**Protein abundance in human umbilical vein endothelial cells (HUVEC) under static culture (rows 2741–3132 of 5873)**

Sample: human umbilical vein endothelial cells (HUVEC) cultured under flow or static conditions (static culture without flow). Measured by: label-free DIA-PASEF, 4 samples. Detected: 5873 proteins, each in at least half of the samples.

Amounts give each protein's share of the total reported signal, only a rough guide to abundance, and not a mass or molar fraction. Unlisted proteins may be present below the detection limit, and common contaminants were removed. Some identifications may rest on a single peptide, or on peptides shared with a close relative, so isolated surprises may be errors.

2741. APLP2 [Q06481]	49 ppm
2742. BPGM [P07738]	49 ppm
2743. PIK3R4 [Q99570]	49 ppm
2744. FIP1L1 [Q6UN15]	49 ppm
2745. SLC43A3 [Q8NBI5]	49 ppm
2746. MICAL1 [Q8TDZ2]	49 ppm
2747. MRPL48 [Q96GC5]	49 ppm
2748. ADISSP [Q9GZN8]	49 ppm
2749. BCCIP [Q9P287]	49 ppm
2750. GTF2A1 [P52655]	49 ppm
2751. CHMP1B [Q7LBR1]	49 ppm
2752. MRPL28 [Q13084]	49 ppm
2753. TOM1L2 [Q6ZVM7]	49 ppm
2754. PPP4R1 [Q8TF05]	49 ppm
2755. PPT2 [Q9UMR5]	49 ppm
2756. LRRC41 [Q15345]	49 ppm
2757. PWP2 [Q15269]	49 ppm
2758. RPA3 [P35244]	48 ppm
2759. CRYZL1 [O95825]	48 ppm
2760. NUP58 [Q9BVL2]	48 ppm
2761. RAB4B [P61018]	48 ppm
2762. GOLGA4 [Q13439]	48 ppm
2763. NUP35 [Q8NFH5]	48 ppm
2764. YME1L1 [Q96TA2]	48 ppm
2765. EXOSC8 [Q96B26]	48 ppm
2766. ACOX1 [Q15067]	48 ppm
2767. VTI1B [Q9UEU0]	48 ppm
2768. DENND10P1/DENND10 [Q6NSW5]	48 ppm
2769. SULT1A3/SULT1A4 [P0DMM9]	48 ppm
2770. SPAG7 [O75391]	48 ppm
2771. BET1L [Q9NYM9]	48 ppm
2772. MFN2 [O95140]	48 ppm
2773. NRBP1 [Q9UHY1]	48 ppm
2774. NUP50 [Q9UKX7]	48 ppm
2775. MFSD1 [Q9H3U5]	48 ppm
2776. CLCN7 [P51798]	48 ppm
2777. TIMM9 [Q9Y5J7]	48 ppm
2778. TMEM165 [Q9HC07]	48 ppm
2779. ARFGEF2 [Q9Y6D5]	48 ppm
2780. LARP4B [Q92615]	48 ppm
2781. BPNT2 [Q9NX62]	48 ppm
2782. HIP1 [O00291]	48 ppm
2783. RRAGA [Q7L523]	48 ppm
2784. THOC2 [Q8NI27]	48 ppm
2785. FKBP7 [Q9Y680]	48 ppm
2786. PNPLA6 [Q8IY17]	48 ppm
2787. TMEM181 [Q9P2C4]	48 ppm
2788. HDHD5 [Q9BXW7]	48 ppm
2789. GJA1 [P17302]	48 ppm
2790. STING1 [Q86WV6]	48 ppm
2791. SCAMP4 [Q969E2]	48 ppm
2792. UFC1 [Q9Y3C8]	47 ppm
2793. NOL4L [Q96MY1]	47 ppm
2794. FAM241A [Q8N8J7]	47 ppm
2795. PDLIM2 [Q96JY6]	47 ppm
2796. PIP4K2C [Q8TBX8]	47 ppm
2797. NPC1 [O15118]	47 ppm
2798. DHCR24 [Q15392]	47 ppm
2799. NFU1 [Q9UMS0]	47 ppm
2800. CHMP2B [Q9UQN3]	47 ppm
2801. MPDU1 [O75352]	47 ppm
2802. RBM28 [Q9NW13]	47 ppm
2803. SLC12A4 [Q9UP95]	47 ppm
2804. NPC2 [P61916]	47 ppm
2805. PHF6 [Q8IWS0]	47 ppm
2806. TMED2 [Q15363]	47 ppm
2807. ERCC4 [Q92889]	47 ppm
2808. THOP1 [P52888]	47 ppm
2809. MRPL2 [Q5T653]	47 ppm
2810. SLC44A1 [Q8WWI5]	47 ppm
2811. PLRG1 [O43660]	47 ppm
2812. PDXK [O00764]	47 ppm
2813. SLC37A4 [O43826]	47 ppm
2814. NUDT14 [O95848]	47 ppm
2815. SF3B4 [Q15427]	47 ppm
2816. OSTM1 [Q86WC4]	47 ppm
2817. IDUA [P35475]	47 ppm
2818. SNX27 [Q96L92]	47 ppm
2819. CDK11B/CDK11A [P21127]	47 ppm
2820. PAK1IP1 [Q9NWT1]	47 ppm
2821. CCN1 [O00622]	47 ppm
2822. MRPS18B [Q9Y676]	47 ppm
2823. CSTF1 [Q05048]	47 ppm
2824. IFT25 [Q9Y547]	47 ppm
2825. MDP1 [Q86V88]	47 ppm
2826. STXBP5 [Q5T5C0]	47 ppm
2827. FILIP1L [Q4L180]	47 ppm
2828. ZCCHC17 [Q9NP64]	47 ppm
2829. IMP3 [Q9NV31]	47 ppm
2830. PPP1R35 [Q8TAP8]	47 ppm
2831. EIPR1 [Q53HC9]	46 ppm
2832. EXOSC4 [Q9NPD3]	46 ppm
2833. M6PR [P20645]	46 ppm
2834. MAP4K5 [Q9Y4K4]	46 ppm
2835. GALC [P54803]	46 ppm
2836. MPHOSPH10 [O00566]	46 ppm
2837. MRM3 [Q9HC36]	46 ppm
2838. PAM16 [Q9Y3D7]	46 ppm
2839. PCIF1 [Q9H4Z3]	46 ppm
2840. NADSYN1 [Q6IA69]	46 ppm
2841. ZNF326 [Q5BKZ1]	46 ppm
2842. LMF2 [Q9BU23]	46 ppm
2843. INTS4 [Q96HW7]	46 ppm
2844. DCK [P27707]	46 ppm
2845. SMARCD2 [Q92925]	46 ppm
2846. TIMM8B [Q9Y5J9]	46 ppm
2847. CSNK2A1 [P68400]	46 ppm
2848. SCPEP1 [Q9HB40]	46 ppm
2849. MEA1 [Q16626]	46 ppm
2850. SLC2A1 [P11166]	46 ppm
2851. IBA57 [Q5T440]	46 ppm
2852. NUFIP2 [Q7Z417]	46 ppm
2853. TBRG4 [Q969Z0]	46 ppm
2854. IL33 [O95760]	46 ppm
2855. C12orf57 [Q99622]	46 ppm
2856. VPS11 [Q9H270]	46 ppm
2857. UBTD1 [Q9HAC8]	46 ppm
2858. COMMD2 [Q86X83]	46 ppm
2859. CARS2 [Q9HA77]	46 ppm
2860. DNAJC7 [Q99615]	46 ppm
2861. CD81 [P60033]	46 ppm
2862. SENP3 [Q9H4L4]	46 ppm
2863. STX5 [Q13190]	46 ppm
2864. GCDH [Q92947]	46 ppm
2865. RBMS1 [P29558]	46 ppm
2866. CHMP4A [Q9BY43]	46 ppm
2867. SLC35B2 [Q8TB61]	46 ppm
2868. MRPL15 [Q9P015]	46 ppm
2869. TBCC [Q15814]	46 ppm
2870. PEX14 [O75381]	46 ppm
2871. ZNRD2 [O60232]	46 ppm
2872. CEBPZ [Q03701]	46 ppm
2873. TIMM23/TIMM23B [O14925]	46 ppm
2874. EXOSC2 [Q13868]	46 ppm
2875. ADI1 [Q9BV57]	46 ppm
2876. TOP1MT [Q969P6]	46 ppm
2877. HGSNAT [Q68CP4]	46 ppm
2878. CLN6 [Q9NWW5]	46 ppm
2879. OGT [O15294]	45 ppm
2880. ALDH3A2 [P51648]	45 ppm
2881. PAXX [Q9BUH6]	45 ppm
2882. RBM15 [Q96T37]	45 ppm
2883. BCL2L13 [Q9BXK5]	45 ppm
2884. GORASP1 [Q9BQQ3]	45 ppm
2885. RCL1 [Q9Y2P8]	45 ppm
2886. ABR [Q12979]	45 ppm
2887. VAC14 [Q08AM6]	45 ppm
2888. KGD4 [P82909]	45 ppm
2889. ABCG2 [Q9UNQ0]	45 ppm
2890. MRPS7 [Q9Y2R9]	45 ppm
2891. JAGN1 [Q8N5M9]	45 ppm
2892. DDX18 [Q9NVP1]	45 ppm
2893. DOCK1 [Q14185]	45 ppm
2894. STAM [Q92783]	45 ppm
2895. CDK9 [P50750]	45 ppm
2896. MAP2K2 [P36507]	45 ppm
2897. TBCEL [Q5QJ74]	45 ppm
2898. RAB8B [Q92930]	45 ppm
2899. TCAF2 [A6NFQ2]	45 ppm
2900. NFKB2 [Q00653]	45 ppm
2901. NDUFAF3 [Q9BU61]	45 ppm
2902. UBE2Z [Q9H832]	45 ppm
2903. KIDINS220 [Q9ULH0]	45 ppm
2904. TFPI [P10646]	45 ppm
2905. RP2 [O75695]	45 ppm
2906. DOHH [Q9BU89]	45 ppm
2907. TIMM8A [O60220]	45 ppm
2908. STX8 [Q9UNK0]	45 ppm
2909. PAWR [Q96IZ0]	45 ppm
2910. ACSS2 [Q9NR19]	45 ppm
2911. NDUFA1 [O15239]	44 ppm
2912. STAM2 [O75886]	44 ppm
2913. PTPRE [P23469]	44 ppm
2914. SYNM [O15061]	44 ppm
2915. PIEZO1 [Q92508]	44 ppm
2916. FBXO22 [Q8NEZ5]	44 ppm
2917. SAP30BP [Q9UHR5]	44 ppm
2918. COMMD9 [Q9P000]	44 ppm
2919. COPS3 [Q9UNS2]	44 ppm
2920. HSPB8 [Q9UJY1]	44 ppm
2921. RFC4 [P35249]	44 ppm
2922. ERC1 [Q8IUD2]	44 ppm
2923. DPY30 [Q9C005]	44 ppm
2924. RBM5 [P52756]	44 ppm
2925. ASMTL [O95671]	44 ppm
2926. ITSN1 [Q15811]	44 ppm
2927. RPS6KA4 [O75676]	44 ppm
2928. CLPTM1 [O96005]	44 ppm
2929. VAMP3 [Q15836]	44 ppm
2930. USP47 [Q96K76]	44 ppm
2931. NCBP3 [Q53F19]	44 ppm
2932. CYP51A1 [Q16850]	44 ppm
2933. SLC9A6 [Q92581]	44 ppm
2934. TP53I11 [O14683]	44 ppm
2935. PPP1R8 [Q12972]	44 ppm
2936. SHFL [Q9NUL5]	44 ppm
2937. EXOC1 [Q9NV70]	44 ppm
2938. NIFK [Q9BYG3]	44 ppm
2939. EXOC3 [O60645]	44 ppm
2940. ELMO2 [Q96JJ3]	44 ppm
2941. PRPSAP2 [O60256]	44 ppm
2942. DDX43 [Q9NXZ2]	44 ppm
2943. GCLC [P48506]	44 ppm
2944. XPO4 [Q9C0E2]	44 ppm
2945. ANKS1A [Q92625]	44 ppm
2946. TUBA4A [P68366]	44 ppm
2947. TMEM179B [Q7Z7N9]	44 ppm
2948. GIPC1 [O14908]	44 ppm
2949. DCHS1 [Q96JQ0]	44 ppm
2950. ATAD1 [Q8NBU5]	44 ppm
2951. CDKN1B [P46527]	44 ppm
2952. LARP7 [Q4G0J3]	44 ppm
2953. CDK5 [Q00535]	44 ppm
2954. LRPAP1 [P30533]	44 ppm
2955. AKAP8L [Q9ULX6]	43 ppm
2956. DNAJB6 [O75190]	43 ppm
2957. SMPD1 [P17405]	43 ppm
2958. RNF181 [Q9P0P0]	43 ppm
2959. OPA1 [O60313]	43 ppm
2960. IMP4 [Q96G21]	43 ppm
2961. NOP16 [Q9Y3C1]	43 ppm
2962. PSME4 [Q14997]	43 ppm
2963. RRS1 [Q15050]	43 ppm
2964. LRRC20 [Q8TCA0]	43 ppm
2965. LSM14A [Q8ND56]	43 ppm
2966. GRSF1 [Q12849]	43 ppm
2967. CSNK1D [P48730]	43 ppm
2968. PUM1 [Q14671]	43 ppm
2969. PELO [Q9BRX2]	43 ppm
2970. GNG11 [P61952]	43 ppm
2971. STIM1 [Q13586]	43 ppm
2972. LARP4 [Q71RC2]	43 ppm
2973. SEPTIN6 [Q14141]	43 ppm
2974. ITSN2 [Q9NZM3]	43 ppm
2975. RAB9A [P51151]	43 ppm
2976. NUP188 [Q5SRE5]	43 ppm
2977. RBM4 [Q9BWF3]	43 ppm
2978. LZTFL1 [Q9NQ48]	43 ppm
2979. TTYH3 [Q9C0H2]	43 ppm
2980. WASHC5 [Q12768]	43 ppm
2981. SCYL2 [Q6P3W7]	43 ppm
2982. VAMP7 [P51809]	43 ppm
2983. PCYT2 [Q99447]	43 ppm
2984. PDHX [O00330]	43 ppm
2985. GTF2F1 [P35269]	43 ppm
2986. SMARCC1 [Q92922]	43 ppm
2987. TRIM22 [Q8IYM9]	43 ppm
2988. TMEM35B [Q8NCS4]	43 ppm
2989. TOP2A [P11388]	43 ppm
2990. THOC3 [Q96J01]	43 ppm
2991. CACNA2D1 [P54289]	43 ppm
2992. SDF4 [Q9BRK5]	43 ppm
2993. GGCX [P38435]	43 ppm
2994. CMIP [Q8IY22]	43 ppm
2995. SELENOO [Q9BVL4]	43 ppm
2996. STARD7 [Q9NQZ5]	43 ppm
2997. ALG1 [Q9BT22]	43 ppm
2998. SMIM20 [Q8N5G0]	43 ppm
2999. SBNO1 [A3KN83]	42 ppm
3000. POGLUT3 [Q7Z4H8]	42 ppm
3001. SMAP [O00193]	42 ppm
3002. BLOC1S2 [Q6QNY1]	42 ppm
3003. ARHGEF15 [O94989]	42 ppm
3004. IDI1 [Q13907]	42 ppm
3005. SMARCE1 [Q969G3]	42 ppm
3006. STK25 [O00506]	42 ppm
3007. CLPB [Q9H078]	42 ppm
3008. JCAD [Q9P266]	42 ppm
3009. MZT2B/MZT2A [Q6NZ67]	42 ppm
3010. TOLLIP [Q9H0E2]	42 ppm
3011. MTHFD2 [P13995]	42 ppm
3012. ZNF638 [Q14966]	42 ppm
3013. BCKDHA [P12694]	42 ppm
3014. TTC9C [Q8N5M4]	42 ppm
3015. RPRD1A [Q96P16]	42 ppm
3016. MRPS18A [Q9NVS2]	42 ppm
3017. TAMM41 [Q96BW9]	42 ppm
3018. NLRX1 [Q86UT6]	42 ppm
3019. POLR3B [Q9NW08]	42 ppm
3020. LRRC49 [Q8IUZ0]	42 ppm
3021. CBL [P22681]	42 ppm
3022. OVCA2 [Q8WZ82]	42 ppm
3023. INTS3 [Q68E01]	42 ppm
3024. SNX4 [O95219]	42 ppm
3025. WASHC2C [Q9Y4E1]	42 ppm
3026. HYPK [Q9NX55]	42 ppm
3027. PPP2R5D [Q14738]	42 ppm
3028. RBFOX2 [O43251]	42 ppm
3029. RAB4A [P20338]	42 ppm
3030. PPP1R12C [Q9BZL4]	42 ppm
3031. ATXN2 [Q99700]	42 ppm
3032. METAP1 [P53582]	42 ppm
3033. RAB12 [Q6IQ22]	42 ppm
3034. HDHD2 [Q9H0R4]	42 ppm
3035. ACTR10 [Q9NZ32]	42 ppm
3036. COMMD5 [Q9GZQ3]	42 ppm
3037. MMAB [Q96EY8]	42 ppm
3038. STK10 [O94804]	42 ppm
3039. LAMTOR4 [Q0VGL1]	42 ppm
3040. PSME3IP1 [Q9GZU8]	42 ppm
3041. SCLT1 [Q96NL6]	42 ppm
3042. RILPL1 [Q5EBL4]	42 ppm
3043. NDUFA2 [O43678]	42 ppm
3044. CGGBP1 [Q9UFW8]	42 ppm
3045. IRF2BP2 [Q7Z5L9]	42 ppm
3046. AFAP1 [Q8N556]	41 ppm
3047. WNK1 [Q9H4A3]	41 ppm
3048. GRK2 [P25098]	41 ppm
3049. PALM [O75781]	41 ppm
3050. RAB35 [Q15286]	41 ppm
3051. PRP4K [Q13523]	41 ppm
3052. ARHGEF12 [Q9NZN5]	41 ppm
3053. ATAD3B [Q5T9A4]	41 ppm
3054. PIGT [Q969N2]	41 ppm
3055. SLC49A4 [Q96SL1]	41 ppm
3056. PRPF38A [Q8NAV1]	41 ppm
3057. TVP23B [Q9NYZ1]	41 ppm
3058. TSPAN6 [O43657]	41 ppm
3059. WDR26 [Q9H7D7]	41 ppm
3060. PEF1 [Q9UBV8]	41 ppm
3061. ZC3H14 [Q6PJT7]	41 ppm
3062. WDR44 [Q5JSH3]	41 ppm
3063. PUM3 [Q15397]	41 ppm
3064. WASHC4 [Q2M389]	41 ppm
3065. AGL [P35573]	41 ppm
3066. UBE4A [Q14139]	41 ppm
3067. KIF1B [O60333]	41 ppm
3068. GALM [Q96C23]	41 ppm
3069. LUC7L3 [O95232]	41 ppm
3070. ACTN2 [P35609]	41 ppm
3071. CHID1 [Q9BWS9]	41 ppm
3072. SYMPK [Q92797]	41 ppm
3073. RHEB [Q15382]	41 ppm
3074. RBM22 [Q9NW64]	41 ppm
3075. SZRD1 [Q7Z422]	41 ppm
3076. SCAF4 [O95104]	41 ppm
3077. HK2 [P52789]	41 ppm
3078. RAB33B [Q9H082]	41 ppm
3079. HRAS [P01112]	41 ppm
3080. NELFB [Q8WX92]	41 ppm
3081. SGPL1 [O95470]	41 ppm
3082. GOLM1 [Q8NBJ4]	41 ppm
3083. MAN1B1 [Q9UKM7]	41 ppm
3084. HSPA14 [Q0VDF9]	41 ppm
3085. MAPKAPK2 [P49137]	41 ppm
3086. CTU2 [Q2VPK5]	41 ppm
3087. DGLUCY [Q7Z3D6]	41 ppm
3088. CUTC [Q9NTM9]	41 ppm
3089. RASA1 [P20936]	40 ppm
3090. HSP90AB4P [Q58FF6]	40 ppm
3091. ATG16L1 [Q676U5]	40 ppm
3092. LAMTOR2 [Q9Y2Q5]	40 ppm
3093. MRPS25 [P82663]	40 ppm
3094. TUBB4A [P04350]	40 ppm
3095. UHRF2 [Q96PU4]	40 ppm
3096. GTF3C5 [Q9Y5Q8]	40 ppm
3097. HAUS6 [Q7Z4H7]	40 ppm
3098. DNASE1L1 [P49184]	40 ppm
3099. GPHN [Q9NQX3]	40 ppm
3100. SETD7 [Q8WTS6]	40 ppm
3101. IKBKG [Q9Y6K9]	40 ppm
3102. TMEM192 [Q8IY95]	40 ppm
3103. LEO1 [Q8WVC0]	40 ppm
3104. IGF2R [P11717]	40 ppm
3105. USP48 [Q86UV5]	40 ppm
3106. RIDA [P52758]	40 ppm
3107. PPP2R5A [Q15172]	40 ppm
3108. SCARF1 [Q14162]	40 ppm
3109. ELAC2 [Q9BQ52]	40 ppm
3110. LYN [P07948]	40 ppm
3111. OS9 [Q13438]	40 ppm
3112. TXNL4A [P83876]	40 ppm
3113. MAD1L1 [Q9Y6D9]	40 ppm
3114. NDRG4 [Q9ULP0]	40 ppm
3115. WIPF1 [O43516]	40 ppm
3116. EIF4E2 [O60573]	40 ppm
3117. EPHB4 [P54760]	40 ppm
3118. NEB [P20929]	40 ppm
3119. HAT1 [O14929]	40 ppm
3120. RWDD4 [Q6NW29]	40 ppm
3121. SGSM3 [Q96HU1]	40 ppm
3122. EIF2B2 [P49770]	40 ppm
3123. ACOT1 [Q86TX2]	40 ppm
3124. EPHX1 [P07099]	40 ppm
3125. PCCB [P05166]	40 ppm
3126. FUT8 [Q9BYC5]	40 ppm
3127. HAX1 [O00165]	40 ppm
3128. BRD3 [Q15059]	40 ppm
3129. ACSF3 [Q4G176]	39 ppm
3130. UTP4 [Q969X6]	39 ppm
3131. RAD21 [O60216]	39 ppm
3132. RAF1 [P04049]	39 ppm